# atoB, Acetyl-CoA acetyltransferase in Escherichia coli [P76461]

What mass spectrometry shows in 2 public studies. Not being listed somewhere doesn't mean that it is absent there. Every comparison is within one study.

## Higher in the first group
evolved K4Me1 vs K4e parental strain, during mevalonate production, in engineered formatotrophic Escherichia coli K4 strains carrying the mevalonate pathway plasmid: 1.5-fold (n=4)
evolved K4Me2 vs K4e parental strain, during mevalonate production, in engineered formatotrophic Escherichia coli K4 strains carrying the mevalonate pathway plasmid: 1.8-fold (n=4)
0.05 mM IPTG vs no IPTG, phaB plasmid, in engineered E. coli strain MX203 cultures: 20-fold (n=3)
0.5 mM IPTG vs no IPTG, phaB plasmid, in engineered E. coli strain MX203 cultures: 39-fold (n=3)